**PP_5550, DUF4325 domain-containing protein in Pseudomonas putida [A0A140FWA3]**

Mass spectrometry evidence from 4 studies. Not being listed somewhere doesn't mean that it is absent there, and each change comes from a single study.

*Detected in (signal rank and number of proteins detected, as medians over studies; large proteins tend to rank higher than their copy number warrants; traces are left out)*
cultured cells  #1300 of 2400 (4 studies, 770 to 1500)

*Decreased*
CRISPRi PP_0812+PP_0813+PP_4189 vs control strain — Pseudomonas putida KT2440 CRISPRi strains engineered for isoprenol production — 2.4x (n=3)
50 uM PQQ vs DMSO, start-phase culture — Pseudomonas putida KT2440 cells — 1.6x (n=4)